**Mus musculus Lrrc45 – Leucine-rich repeat-containing protein 45 [Q8CIM1]**

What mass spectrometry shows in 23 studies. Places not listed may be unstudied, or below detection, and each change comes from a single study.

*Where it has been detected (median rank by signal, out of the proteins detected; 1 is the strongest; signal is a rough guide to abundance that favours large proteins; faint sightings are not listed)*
- alveolar type 2 cells [rank 860 of 3700 (1 study)]
- ovary [rank 1500 of 5900 (1 study)]
- cultured microglia [rank 1700 of 7000 (1 study)]
- thymus [rank 1600 of 3500 (1 study)]
- brain endothelial cells [rank 2700 of 7200 (1 study)]
- lung [rank 2700 of 6300 (5 studies, 1900 to 5200)]
- muscle stem cells [rank 3400 of 6900 (1 study)]
- MIN6 cells [rank 4300 of 8300 (1 study)]
- spleen [rank 3800 of 6100 (3 studies, 1700 to 5500)]
- forebrain [rank 4600 of 7600 (1 study)]
- ML-1 cells [rank 4700 of 7100 (1 study)]
- brain [rank 5800 of 9400 (1 study)]
- cortical neurons [rank 5800 of 8600 (1 study)]
- glomeruli [rank 6300 of 9700 (1 study)]

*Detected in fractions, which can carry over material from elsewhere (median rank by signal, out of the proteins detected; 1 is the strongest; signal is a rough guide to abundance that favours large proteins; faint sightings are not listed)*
- embryonic stem cells, chromatin [rank 1900 of 7900 (1 study)]

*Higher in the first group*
- intestinal epithelial cells isolated from the colon of mice; wild-type Citrobacter rodentium infection vs uninfected: 1.5× (n=2)
- oocytes isolated from mouse ovaries; postnatal day 5 vs day 2: 2.8× (n=6)
- oocytes isolated from mouse ovaries; postnatal day 10 vs day 5: 1.5× (n=6)

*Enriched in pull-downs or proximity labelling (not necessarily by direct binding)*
- biotinylated proteins captured from hippocampal CA1 pyramidal neurons of mice; Homer1 intrabody-TurboID vs control TurboID: quantified only in Homer1-TurboID (n=4)